== Probable carotenoid cleavage dioxygenase 4, chloroplastic (CCD4) in Arabidopsis thaliana ==

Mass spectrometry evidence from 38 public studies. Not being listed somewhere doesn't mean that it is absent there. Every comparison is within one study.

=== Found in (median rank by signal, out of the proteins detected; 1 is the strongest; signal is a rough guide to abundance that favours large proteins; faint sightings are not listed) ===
* shoot	rank 1100 of 4400 (3 studies, 690 to 1800)
* seed	rank 1900 of 7800 (1 study)
* seedling	rank 1500 of 4500 (10 studies, middle half 1100 to 1600)
* rosette	rank 1400 of 3800 (3 studies, 970 to 1500)
* leaf	rank 1200 of 2800 (11 studies, middle half 550 to 1400)
* seedling (Arabidopsis thaliana with Actinacidiphila cocklensis)	rank 1300 of 2400 (1 study)
* seedling (Arabidopsis thaliana with Actinacidiphila bryophytorum)	rank 1600 of 2400 (1 study)
* whole plant	rank 2400 of 4800 (4 studies, 540 to 3100)

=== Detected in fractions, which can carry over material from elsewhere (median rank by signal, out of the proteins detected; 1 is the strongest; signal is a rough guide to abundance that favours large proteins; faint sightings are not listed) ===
* leaf, chloroplasts	rank 110 of 1400 (1 study)
* shoot, thylakoids	rank 250 of 2600 (1 study)
* leaf, thylakoid membranes	rank 300 of 1100 (3 studies, 230 to 450)
* leaf, ammonium sulfate fraction	rank 390 of 1300 (1 study)
* seed, polysomes	rank 1500 of 5300 (1 study)
* seed, monosomes	rank 1900 of 6300 (1 study)

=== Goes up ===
* 72 h white light vs 0 h (etiolated), in whole seedlings of Arabidopsis thaliana Col-0 grown 3 days in the dark: 4.3-fold (n=3)
* 96 h white light vs 0 h (etiolated), in whole seedlings of Arabidopsis thaliana Col-0 grown 3 days in the dark: 4.6-fold (n=3)

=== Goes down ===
* lhy cca1 mutant vs wild type, both at 0 min twilight, in rosettes of Arabidopsis thaliana Col-0 plants grown in 12 h light/12 h dark: 1.8-fold (n=3)
* imbibed (48 h) vs after-ripened seeds, monosomal fraction, in seeds of Arabidopsis thaliana accession Col-0: 19-fold (n=3)
* imbibed (48 h) vs freshly harvested seeds, polysomal fraction, in seeds of Arabidopsis thaliana accession Col-0: 11-fold (n=3)
* imbibed (48 h) vs after-ripened seeds, monosomal fraction, in seeds of Arabidopsis thaliana accession Cvi-0: 10-fold (n=3)
* gun1-101 clpc1 double mutant (20 days) vs wild type (11 days), in seedlings of Arabidopsis thaliana Col-0: 2.3-fold (n=3)
* 150 mM NaCl for 2 days vs untreated, in Col-0, in seedlings of Arabidopsis thaliana Col-0: 6.1-fold (n=3)
* 150 mM NaCl for 2 days vs untreated, in bes1-D, in seedlings of Arabidopsis thaliana bes1-D mutant: 5-fold (n=3)
* chs5 mutant vs Col-0 wild type, both mock-inoculated, in axenic Arabidopsis thaliana seedlings grown in vitro for 24 days: 1.8-fold (n=3)
* var1-1 mutant vs wild type, under cold stress at 12 °C, in whole Arabidopsis thaliana plants: quantified only in WT cold (n=3)
* proUBQ10::sfGFP-MfnG (OMY-producing) vs wild type, in shoots of 14-day-old Arabidopsis thaliana seedlings grown on MS Gelzan plates: 2.9-fold (n=3)

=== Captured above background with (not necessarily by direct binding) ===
* SWI3D-YFP pull-down vs YFP-only control, in anti-GFP pull-downs from three-week-old Arabidopsis thaliana plants: quantified only in SWI3D bait (n=3)